EH domain-containing 1-like protein (ROHU_012167) in Labeo rohita [A0A498LIP3]

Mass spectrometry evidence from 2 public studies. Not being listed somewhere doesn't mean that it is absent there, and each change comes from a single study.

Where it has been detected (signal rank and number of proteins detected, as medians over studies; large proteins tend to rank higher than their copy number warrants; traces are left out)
- intestine: #68 of 2000 (1 study)
- kidney: #52 of 820 (1 study)
- kidney (Labeo rohita with Edwardsiella tarda): #47 of 660 (1 study)